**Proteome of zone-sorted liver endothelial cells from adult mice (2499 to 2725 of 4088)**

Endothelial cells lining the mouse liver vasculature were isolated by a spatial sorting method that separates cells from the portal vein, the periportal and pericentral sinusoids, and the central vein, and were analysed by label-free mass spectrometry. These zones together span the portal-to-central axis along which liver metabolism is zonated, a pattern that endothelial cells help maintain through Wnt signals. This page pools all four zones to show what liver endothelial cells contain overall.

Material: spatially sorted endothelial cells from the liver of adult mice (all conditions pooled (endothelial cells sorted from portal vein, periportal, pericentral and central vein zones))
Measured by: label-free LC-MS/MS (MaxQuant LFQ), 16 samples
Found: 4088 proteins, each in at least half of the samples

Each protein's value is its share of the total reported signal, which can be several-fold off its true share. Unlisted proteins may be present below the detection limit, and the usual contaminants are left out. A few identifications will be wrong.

Syndetin (Vps50): 30 ppm; Cyclic AMP-responsive element-binding protein 1 (Creb1/Crem): 30 ppm; Isobutyryl-CoA dehydrogenase, mitochondrial (Acad8): 30 ppm; G-patch domain and KOW motifs-containing protein (Gpkow): 30 ppm; Family with sequence similarity 171, member A1 (Fam171a1): 30 ppm; Testis-expressed protein 2 (Tex2): 30 ppm; Trafficking protein particle complex subunit 9 (Trappc9): 30 ppm; Sphingomyelin phosphodiesterase 4 (Smpd4): 30 ppm; Glucosamine-6-phosphate deaminase 2 (Gnpda2): 30 ppm.
Regulator of G-protein signaling 3 (Rgs3): 30 ppm; Golgi SNAP receptor complex member 2 (Gosr2): 30 ppm; Methylcrotonoyl-CoA carboxylase beta chain, mitochondrial (Mccc2): 30 ppm; Purine nucleoside phosphorylase (Pnp2): 30 ppm; Glutathione S-transferase LANCL1 (Lancl1): 30 ppm; Spartin (Spart): 30 ppm; Sialidase-3 (Neu3): 30 ppm; Axin interactor, dorsalization-associated protein (Aida): 30 ppm; Myosin light chain kinase, smooth muscle (Mylk): 30 ppm.
Choline/ethanolaminephosphotransferase 1 (Cept1): 29 ppm; Regulator of MON1-CCZ1 complex (Rmc1): 29 ppm; WW domain-binding protein 11 (Wbp11): 29 ppm; RNA-binding protein 27 (Rbm27): 29 ppm; GRB2-related adapter protein (Grap): 29 ppm; DnaJ homolog subfamily C member 7 (Dnajc7): 29 ppm; CST complex subunit CTC1 (Ctc1): 29 ppm; N(4)-(beta-N-acetylglucosaminyl)-L-asparaginase (Aga): 29 ppm; Phostensin (Ppp1r18): 29 ppm.
LIM and calponin homology domains-containing protein 1 (Limch1): 29 ppm; Plasminogen (Plg): 29 ppm; Regulation of nuclear pre-mRNA domain-containing protein 2 (Rprd2): 29 ppm; Autophagy-related protein 16-1 (Atg16l1): 29 ppm; Arginyl-tRNA--protein transferase 1 (Ate1): 29 ppm; PDZ and LIM domain protein 7 (Pdlim7): 29 ppm; Nucleoporin SEH1 (Seh1l): 29 ppm; Protein canopy homolog 4 (Cnpy4): 29 ppm; Probable ATP-dependent RNA helicase DDX41 (Ddx41): 29 ppm.
Peroxisomal carnitine O-octanoyltransferase (Crot): 29 ppm; AFG1-like ATPase (Afg1l): 29 ppm; ATP-binding cassette sub-family A member 7 (Abca7): 29 ppm; E3 ubiquitin-protein ligase Itchy (Itch): 29 ppm; Syntaxin-5 (Stx5): 29 ppm; Zinc finger protein ZPR1 (Zpr1): 29 ppm; Amyloid-beta precursor protein (App): 29 ppm; Lysosomal thioesterase PPT2 (Ppt2): 29 ppm; Deoxyribonuclease gamma (Dnase1l3): 29 ppm.
Porphobilinogen deaminase (Hmbs): 29 ppm; THUMP domain-containing protein 1 (Thumpd1): 29 ppm; Dihydroorotate dehydrogenase (quinone), mitochondrial (Dhodh): 29 ppm; FERM domain-containing protein 8 (Frmd8): 29 ppm; 28S rRNA (cytosine-C(5))-methyltransferase (Nop2): 29 ppm; Immunoglobulin-binding protein 1 (Igbp1): 28 ppm; Mitogen-activated protein kinase 9 (Mapk9): 28 ppm; Protein IWS1 homolog (Iws1): 28 ppm; ATP-dependent DNA/RNA helicase DHX36 (Dhx36): 28 ppm.
Double-stranded RNA-specific adenosine deaminase (Adar): 28 ppm; Phospholipid scramblase 4 (Plscr4): 28 ppm; Protein FAM3C (Fam3c): 28 ppm; Junctional adhesion molecule B (Jam2): 28 ppm; Sorting nexin-13 (Snx13): 28 ppm; Serine/threonine-protein phosphatase 4 regulatory subunit 1 (Ppp4r1): 28 ppm; EF-hand domain-containing protein D2 (Efhd2): 28 ppm; Zinc finger CCCH domain-containing protein 4 (Zc3h4): 28 ppm; Glycogen synthase kinase-3 alpha (Gsk3a): 28 ppm.
Ig gamma-1 chain C region secreted form (Ighg1): 28 ppm; Magnesium-dependent phosphatase 1 (Mdp1): 28 ppm; Amyloid beta precursor protein binding family B member 2 (Apbb2): 28 ppm; Transcriptional coactivator YAP1 (Yap1): 28 ppm; Endoplasmic reticulum mannosyl-oligosaccharide 1,2-alpha-mannosidase (Man1b1): 28 ppm; Tetraspanin-15 (Tspan15): 28 ppm; Mothers against decapentaplegic homolog 4 (Smad4): 28 ppm; Mitochondrial fission factor (Mff): 28 ppm; Guanine nucleotide-binding protein-like 1 (Gnl1): 28 ppm.
Pyrroline-5-carboxylate reductase 2 (Pycr2/Pycr1): 28 ppm; Methylthioribose-1-phosphate isomerase (Mri1): 28 ppm; Nipped-B-like protein (Nipbl): 28 ppm; Disheveled-associated activator of morphogenesis 1 (Daam1): 28 ppm; Histone-arginine methyltransferase CARM1 (Carm1): 28 ppm; Interferon-induced transmembrane protein 2 (Ifitm2): 28 ppm; Phosphoacetylglucosamine mutase (Pgm3): 28 ppm; Phosphoribosyl pyrophosphate synthase-associated protein 1 (Prpsap1): 28 ppm; CXXC motif containing zinc binding protein (Czib): 28 ppm.
Upstream-binding protein 1 (Ubp1): 28 ppm; RILP-like protein 1 (Rilpl1): 28 ppm; TAF15 RNA polymerase II, TATA box binding protein (TBP)-associated factor (Taf15): 28 ppm; Transcriptional repressor protein YY1 (Yy1): 28 ppm; Peptide-N(4)-(N-acetyl-beta-glucosaminyl)asparagine amidase (Ngly1): 28 ppm; Small ribosomal subunit protein eS28 (Rps28): 28 ppm; Protein ITPRID2 (Itprid2): 28 ppm; Beclin-1 (Becn1): 28 ppm; N-acetylglucosamine-1-phosphodiester alpha-N-acetylglucosaminidase (Nagpa): 28 ppm.
Gamma-soluble NSF attachment protein (Napg): 28 ppm; Arginase-1 (Arg1): 28 ppm; Negative elongation factor D (Nelfcd): 28 ppm; p21-activated protein kinase-interacting protein 1 (Pak1ip1): 27 ppm; GRIP and coiled-coil domain-containing protein 1 (Gcc1): 27 ppm; Membrane-associated guanylate kinase, WW and PDZ domain-containing protein 3 (Magi3): 27 ppm; Membrane-associated progesterone receptor component 2 (Pgrmc2): 27 ppm; Chromatin target of PRMT1 protein (Chtop): 27 ppm; Flap endonuclease 1 (Fen1): 27 ppm.
Protein diaphanous homolog 1 (Diaph1): 27 ppm; Translation initiation factor eIF2B subunit epsilon (Eif2b5): 27 ppm; Hydroxysteroid dehydrogenase-like protein 2 (Hsdl2): 27 ppm; Clusterin (Clu): 27 ppm; PHD finger protein 11 (Phf11): 27 ppm; Serine and arginine-rich splicing factor 11 (Srsf11): 27 ppm; ATP-dependent RNA helicase DDX39A (Ddx39a): 27 ppm; Small ribosomal subunit protein eS27 (Rps27): 27 ppm; Protein spinster homolog 1 (Spns1): 27 ppm.
GTPase NRas (Nras): 27 ppm; Pumilio homolog 2 (Pum2): 27 ppm; Elongation factor Ts, mitochondrial (Tsfm): 27 ppm; Carbohydrate sulfotransferase 14 (Chst14): 27 ppm; Phosphatase and actin regulator 4 (Phactr4): 27 ppm; Family with sequence similarity 98, member C (Fam98c): 27 ppm; UV radiation resistance-associated protein (Uvrag): 27 ppm; Rho GTPase-activating protein 18 (Arhgap18): 27 ppm; Ubiquitin-like protein NEDD8 (Nedd8): 27 ppm, found in 15 of 16.
Pre-mRNA-splicing factor SYF1 (Xab2): 27 ppm; YLP motif-containing protein 1 (Ylpm1): 27 ppm; Proliferating cell nuclear antigen (Pcna): 27 ppm; Solute carrier family 12 member 4 (Slc12a4): 27 ppm; IST1 homolog (Ist1): 27 ppm; Translation initiation factor eIF2B subunit delta (Eif2b4): 27 ppm; Ubiquitin carboxyl-terminal hydrolase isozyme L3 (Uchl3): 27 ppm; Ataxin-10 (Atxn10): 26 ppm; Rho guanine nucleotide exchange factor 5 (Arhgef5): 26 ppm.
Potassium channel tetramerisation domain containing 12b (Kctd12b): 26 ppm; Polyunsaturated fatty acid lipoxygenase ALOX12 (Alox12): 26 ppm, found in 15 of 16; ADP-ribosylation factor-like protein 6-interacting protein 1 (Arl6ip1): 26 ppm; Glucose-fructose oxidoreductase domain-containing protein 1 (Gfod1): 26 ppm; Zinc finger protein ubi-d4 (Dpf2): 26 ppm; Inorganic pyrophosphatase 2, mitochondrial (Ppa2): 26 ppm; E3 ubiquitin-protein ligase HECTD1 (Hectd1): 26 ppm; 17S U2 SnRNP complex component HTATSF1 (Htatsf1): 26 ppm; Mitochondrial carrier homolog 1 (Mtch1): 26 ppm.
Putative divalent cation/proton antiporter TMEM165 (Tmem165): 26 ppm, found in 15 of 16; Alpha-1,3/1,6-mannosyltransferase ALG2 (Alg2): 26 ppm; Protein FAM98B (Fam98b): 26 ppm; SUMO-conjugating enzyme UBC9 (Ube2i): 26 ppm; MICOS complex subunit Mic19 (Chchd3): 26 ppm; Protein LSM14 homolog A (Lsm14a): 26 ppm; Retinoblastoma-binding protein 5 (Rbbp5): 26 ppm; E3 ubiquitin-protein ligase BRE1A (Rnf20): 26 ppm; Phosphatidylinositol 5-phosphate 4-kinase type-2 beta (Pip4k2b): 26 ppm.
Programmed cell death protein 5 (Pdcd5): 26 ppm; ADP-ribosylhydrolase ARH3 (Adprs): 26 ppm; Vacuolar protein sorting-associated protein 41 homolog (Vps41): 26 ppm; Transmembrane protein 33 (Tmem33): 26 ppm; Protein unc-93 homolog B1 (Unc93b1): 26 ppm, found in 15 of 16; Sequestosome-1 (Sqstm1): 26 ppm; Dual specificity mitogen-activated protein kinase kinase 3 (Map2k3): 26 ppm; Trafficking protein particle complex subunit 5 (Trappc5): 26 ppm; Protoporphyrinogen oxidase (Ppox): 25 ppm.
Vesicle-associated membrane protein 5 (Vamp5): 25 ppm; Protein argonaute-1 (Ago1): 25 ppm; Lariat debranching enzyme (Dbr1): 25 ppm; RNA-binding protein 26 (Rbm26): 25 ppm; Toll-like receptor 2 (Tlr2): 25 ppm; Carnitine O-acetyltransferase (Crat): 25 ppm; E3 ubiquitin-protein ligase TRIM34A (Trim34a/Trim34b): 25 ppm; 1-acyl-sn-glycerol-3-phosphate acyltransferase delta (Agpat4): 25 ppm; Beta-galactosidase-1-like protein (Glb1l): 25 ppm.
Splicing regulator ARVCF (Arvcf): 25 ppm; Pre-mRNA-splicing factor RBM22 (Rbm22): 25 ppm; Calcium uptake protein 1, mitochondrial (Micu1): 25 ppm; Signal recognition particle 14 kDa protein (Srp14): 25 ppm; Nuclear ubiquitous casein and cyclin-dependent kinase substrate 1 (Nucks1): 25 ppm; SH3 domain-binding protein 1 (Sh3bp1): 25 ppm, found in 11 of 16; Muscleblind-like protein 1 (Mbnl1): 25 ppm, found in 15 of 16; FAS-associated factor 1 (Faf1): 25 ppm; Lipase maturation factor 1 (Lmf1): 25 ppm.
YTH domain-containing family protein 1 (Ythdf1): 25 ppm; Mini-chromosome maintenance complex-binding protein (Mcmbp): 25 ppm; THO complex subunit 6 homolog (Thoc6): 25 ppm; Inosine triphosphate pyrophosphatase (Itpa): 25 ppm; Ubiquitin-like-conjugating enzyme ATG3 (Atg3): 25 ppm; Sphingosine-1-phosphate lyase 1 (Sgpl1): 25 ppm; Ubiquitin-protein ligase E3C (Ube3c): 25 ppm; Protein MTSS 1 (Mtss1): 25 ppm; Cell adhesion molecule CEACAM1 (Ceacam1): 25 ppm.
Integrator complex subunit 4 (Ints4): 25 ppm; CMP-N-acetylneuraminate-beta-galactosamide-alpha-2,3-sialyltransferase 4 (St3gal4): 25 ppm; Complement factor H (Cfh): 25 ppm; A-kinase anchor protein 1, mitochondrial (Akap1): 25 ppm; General transcription factor IIIC, polypeptide 3 (Gtf3c3): 25 ppm; Small COPII coat GTPase SAR1B (Sar1b): 25 ppm; Disabled homolog 2-interacting protein (Dab2ip): 25 ppm; NADH dehydrogenase [ubiquinone] 1 alpha subcomplex subunit 6 (Ndufa6): 25 ppm; Tuftelin-interacting protein 11 (Tfip11): 25 ppm.
Ras-related protein Rab-13 (Rab13): 25 ppm; MOB kinase activator 1A (Mob1a/Mob1b): 25 ppm; Alanyl-tRNA editing protein Aarsd1 (Aarsd1): 25 ppm; EGF domain-specific O-linked N-acetylglucosamine transferase (Eogt): 25 ppm; TBC1 domain family member 13 (Tbc1d13): 25 ppm; Dolichol-phosphate mannosyltransferase subunit 1 (Dpm1): 24 ppm; Serine protease HTRA2, mitochondrial (Htra2): 24 ppm; Transcription factor Sp3 (Sp3): 24 ppm, found in 15 of 16; Proton-coupled zinc antiporter SLC30A1 (Slc30a1): 24 ppm.
Alpha-ketoglutarate-dependent dioxygenase FTO (Fto): 24 ppm; PRA1 family protein 3 (Arl6ip5): 24 ppm; Small glutamine-rich tetratricopeptide repeat-containing protein alpha (Sgta): 24 ppm; Conserved oligomeric Golgi complex subunit 2 (Cog2): 24 ppm; Immunoglobulin kappa constant (Igkc): 24 ppm; WD repeat-containing protein 13 (Wdr13): 24 ppm; Acetyl-CoA carboxylase 1 (Acaca): 24 ppm; Phosphatidylinositol 3-kinase regulatory subunit alpha (Pik3r1): 24 ppm; RELT-like protein 1 (Rell1): 24 ppm.
Reticulophagy regulator 3 (Retreg3): 24 ppm; Guanine nucleotide-binding protein subunit alpha-12 (Gna12): 24 ppm; Peripheral plasma membrane protein CASK (Cask): 24 ppm; Clathrin light chain B (Cltb): 24 ppm, found in 15 of 16; Rab proteins geranylgeranyltransferase component A 1 (Chm): 24 ppm; Tricarboxylate transport protein, mitochondrial (Slc25a1): 24 ppm; Trafficking protein particle complex subunit 3 (Trappc3): 24 ppm; Large ribosomal subunit protein eL33 (Rpl35a): 24 ppm; Transmembrane protein with metallophosphoesterase domain (Tmppe): 24 ppm.
Adenosine 5'-monophosphoramidase HINT2 (Hint2): 24 ppm; Methionine aminopeptidase 1 (Metap1): 24 ppm; Cytochrome P450 2E1 (Cyp2e1): 24 ppm; Polyadenylate-binding protein (Pabpc4): 24 ppm; Glutaryl-CoA dehydrogenase, mitochondrial (Gcdh): 24 ppm; NHP2-like protein 1 (Snu13): 24 ppm; GDP-L-fucose synthase (Gfus): 24 ppm; WAS/WASL-interacting protein family member 1 (Wipf1): 24 ppm, found in 15 of 16; Nuclear pore complex protein Nup50 (Nup50): 24 ppm.
PDZ domain-containing protein 8 (Pdzd8): 24 ppm; GTP-binding protein Rheb (Rheb): 24 ppm.